Title: Small molecules identified in cell pellets of a Pseudomonas aeruginosa clinical isolate grown in LB

A Pseudomonas aeruginosa strain recovered from a human infection was grown planktonically in rich LB medium to early stationary phase. The cells were pelleted, extracted with methanol and analysed by reversed-phase liquid chromatography-mass spectrometry in positive ion mode. Compounds were named by matching fragment spectra to libraries. P. aeruginosa makes many secondary metabolites tied to virulence, including alkyl quinolone and acyl homoserine lactone quorum-sensing signals, phenazines and rhamnolipids.

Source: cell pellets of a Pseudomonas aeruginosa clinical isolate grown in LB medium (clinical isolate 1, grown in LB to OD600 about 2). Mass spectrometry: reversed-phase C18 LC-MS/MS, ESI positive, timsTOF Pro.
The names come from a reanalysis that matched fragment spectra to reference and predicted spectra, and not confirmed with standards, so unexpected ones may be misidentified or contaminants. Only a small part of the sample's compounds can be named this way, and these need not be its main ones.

- 2-Heptyl-3-hydroxy-4(1H)-quinolone
- 2-Nonylquinolin-4(1H)-one
- 3-Oxo-C12 homoserine lactone
- 6-Hydroxynicotinic acid
- Anthranilic acid
- Choline
- Citrulline
- cyclo(Tyr-Pro)
- HHQ
- Kynurenine
- Methionine sulfoxide
- N-Formylkynurenine
- Norharmane
- Phe-C10:0
- Spermidine

Several quorum-sensing signals characteristic of P. aeruginosa were identified: the alkyl quinolones HHQ, 2-heptyl-3-hydroxy-4-quinolone (PQS) and 2-nonyl-4-quinolone, and 3-oxo-C12 homoserine lactone. N-formylkynurenine, kynurenine and anthranilic acid trace the kynurenine route by which this bacterium supplies anthranilate for alkyl quinolone synthesis. No washing of the pellets is described, so some amino acids, dipeptides and choline may partly come from the tryptone and yeast extract of the medium.